## Trypanosoma brucei Tb927.9.7110 (GRAM domain containing protein, putative)

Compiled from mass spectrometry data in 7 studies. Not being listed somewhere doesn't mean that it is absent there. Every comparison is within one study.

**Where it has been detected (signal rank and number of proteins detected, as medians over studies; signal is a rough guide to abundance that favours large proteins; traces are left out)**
bloodstream form — no. 200 of 3900 (1 study)
cultured cells — no. 450 of 3700 (4 studies, 150 to 900)

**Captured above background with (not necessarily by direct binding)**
PABP1-TurboID pull-down vs untagged wild-type control [streptavidin pull-downs of biotinylated proteins from Trypanosoma brucei bloodstream-form cells]: quantified only in PABP1 bait (n=3)
CARP3-BirA* proximity labelling vs control [streptavidin pull-downs from Trypanosoma brucei bloodstream forms]: 4.3x (n=3)
ALPH1-TurboID (endogenous) vs parental cells without TurboID [streptavidin pull-downs from procyclic Trypanosoma brucei cells]: quantified only in ALPH1 endogenous (n=2)